Title: Homo sapiens ATP5MF-PTCD1 (ATP5MF-PTCD1 readthrough)

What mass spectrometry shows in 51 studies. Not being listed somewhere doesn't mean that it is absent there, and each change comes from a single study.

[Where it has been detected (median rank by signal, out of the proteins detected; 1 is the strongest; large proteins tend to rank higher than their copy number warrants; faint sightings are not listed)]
- temporal cortex [rank 110 of 5300 (1 study)]
- occipital artery [rank 330 of 4200 (1 study)]
- iPSC-derived cardiomyocytes [rank 480 of 6500 (3 studies, 190 to 1800)]
- temporal artery [rank 400 of 4200 (1 study)]
- A375R cells [rank 500 of 5600 (1 study)]
- PSN1 cells [rank 800 of 8900 (1 study)]
- LP-1 cells [rank 880 of 8100 (1 study)]
- SW1463 cells [rank 910 of 8600 (1 study)]
- colorectal adenoma [rank 710 of 5200 (2 studies, 600 to 820)]
- IMR-90 cells [rank 1000 of 8500 (1 study)]
- IMR-32 cells [rank 680 of 3200 (1 study)]
- OPM-2 cells [rank 1300 of 8100 (1 study)]
- ascending colon [rank 800 of 2300 (1 study)]
- MelJuso cells [rank 1000 of 3400 (1 study)]
- foreskin fibroblasts [rank 1000 of 3000 (1 study)]
- BEAS-2B cells [rank 1000 of 2600 (1 study)]
- 2102Ep cells [rank 1200 of 3200 (1 study)]
- lung microvascular endothelial cells [rank 1400 of 4600 (1 study)]
- HT-1080 cells [rank 2200 of 8900 (1 study)]
- GSC456 glioblastoma stem cells [rank 2200 of 7000 (1 study)]
- pancreatic islets [rank 1800 of 4700 (1 study)]
- mitral valve [rank 1500 of 3000 (1 study)]
- HaCaT cells [rank 1700 of 3000 (2 studies, 590 to 2800)]
- RPE1 cells [rank 1700 of 2900 (1 study)]
- renal proximal tubular epithelial cells (Homo sapiens with BK polyomavirus) [rank 2900 of 7500 (1 study)]
- renal proximal tubular epithelial cells [rank 2900 of 7500 (1 study)]
- NALM-6 cells [rank 3100 of 8100 (1 study)]
- memory T cells [rank 2600 of 5500 (1 study)]
- urothelial cells [rank 3100 of 7500 (1 study)]
- urothelial cells (Homo sapiens with BK polyomavirus) [rank 3100 of 7500 (1 study)]
- naive T cells [rank 2800 of 5400 (1 study)]
- A549-ACE2 cells [rank 3100 of 6300 (1 study)]
- A549-ACE2 cells (Homo sapiens with Severe acute respiratory syndrome coronavirus 2) [rank 3200 of 6300 (1 study)]
- T24 cells [rank 3200 of 5700 (1 study)]
- K029A cells [rank 3600 of 6600 (1 study)]
- THP-1 cells [rank 3400 of 4800 (1 study)]
- cervical squamous cell carcinoma cells [rank 3900 of 6300 (1 study)]
- Ramos cells [rank 4200 of 6800 (1 study)]
- hESC-derived organoids [rank 4400 of 7200 (1 study)]

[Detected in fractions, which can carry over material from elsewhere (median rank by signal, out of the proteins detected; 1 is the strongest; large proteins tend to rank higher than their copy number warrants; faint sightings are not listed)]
- MIA PaCa-2 cells, cell surface [rank 160 of 1300 (1 study)]
- HEK293T cells, mitoribosomes [rank 120 of 580 (1 study)]
- fetal cortex cerebroids, insoluble extracellular matrix fraction [rank 300 of 2500 (1 study)]
- PANC-1 cells, cell surface [rank 230 of 1400 (1 study)]
- HEK293T cells, mitochondria [rank 400 of 2900 (1 study)]
- dermal fibroblasts, extracellular matrix [rank 310 of 1400 (1 study)]
- fetal cortex cerebroids, soluble ECM fraction [rank 580 of 2800 (1 study)]
- umbilical vein endothelial cells, mitochondria [rank 640 of 2900 (1 study)]

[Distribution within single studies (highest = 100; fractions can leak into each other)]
- HCC2157 cells 100, HCC1599 cells 64, MDA-MB-468 cells 63, BT-549 cells 58, down to HCC1937 cells 48
- fractions of trophectoderm stem cells: nanovesicles 100, whole 27, extracellular vesicles 13
- adipocytes 100, stromal vascular fraction 16, white adipose tissue 8
- HCT116 cells 100, HEK293T cells 91, U2OS cells 78, RPE1 cells 47

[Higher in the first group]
- FACS-sorted erythroid cells from in vitro differentiation of human CD34+ hematopoietic stem and progenitor cells | late basophilic stage vs proerythroblast/early basophilic stage | 2.4× (n=4)
- human IMR-32 neuroblastoma cells stably transduced with shRNA lentivirus | PHLDA1 silencing vs control shRNA | 1.8× (n=5)
- human iPSC-derived cardiomyocytes | day 60 vs day 5 of maturation, cTnC D65A mutant | 2.5× (n=3)
- human KOLF2.1J iPSCs differentiated into neurons in culture | day 7 of neuronal differentiation vs undifferentiated iPSCs | 2.4× (n=5)
- human KOLF2.1J iPSCs differentiated into neurons in culture | day 10 of neuronal differentiation vs undifferentiated iPSCs | 2× (n=5)
- human KOLF2.1J iPSCs differentiated into neurons in culture | day 14 of neuronal differentiation vs undifferentiated iPSCs | 2.5× (n=5)
- human KOLF2.1J iPSCs differentiated into neurons in culture | day 21 of neuronal differentiation vs undifferentiated iPSCs | 2.4× (n=5)
- human KOLF2.1J iPSCs differentiated into neurons in culture | day 28 of neuronal differentiation vs undifferentiated iPSCs | 2.2× (n=5)
- WHO grade I meningioma tumour tissue from patients | formalin-fixed paraffin-embedded vs fresh frozen preservation | 2× (n=8)
- human SH-SY5Y neuroblastoma cells | retinoic acid in 10% FBS for 6 days vs undifferentiated | 1.7× (n=3)
- vastus lateralis skeletal muscle of adult men | long-term endurance training vs untrained, in men | 1.4× (n=9)
- vastus lateralis skeletal muscle of adult women | long-term endurance training vs untrained, in women | 1.5× (n=8)

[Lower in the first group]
- human GSC456 glioblastoma stem cells | YRDC knockdown vs control knockdown, both in high threonine medium | 1.3× (n=4)
- human HEK293T cells | chronic heat stress 39 °C for 4 days vs 37 °C, Hsp90α knockout | 1.6× (n=3)
- human HEK293T cells | chronic heat stress 39 °C for 1 day vs 37 °C, Hsp90β knockout | 1.5× (n=3)
- H9 human embryonic stem cells differentiating into induced neurons by NGN2 induction | day 2 vs day 0 of neuronal differentiation | 1.3× (n=2)
- H9 human embryonic stem cells differentiating into induced neurons by NGN2 induction | day 4 vs day 0 of neuronal differentiation | 1.4× (n=2)
- H9 human embryonic stem cells differentiating into induced neurons by NGN2 induction | day 6 vs day 0 of neuronal differentiation | 1.5× (n=2)
- H9 human embryonic stem cells differentiating into induced neurons by NGN2 induction | day 8 vs day 0 of neuronal differentiation | 1.6× (n=2); this study has 2 more such comparisons
- human K029A melanoma cells | chronic BRAF-inhibitor resistant vs parental, both DMSO-treated | 1.5× (n=3)

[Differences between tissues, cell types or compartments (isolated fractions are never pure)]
- Homo sapiens | primary adipocytes vs stromal vascular fraction | 4.9× higher (n=7)
- Homo sapiens | whole adipose tissue vs stromal vascular fraction | 2× lower (n=7)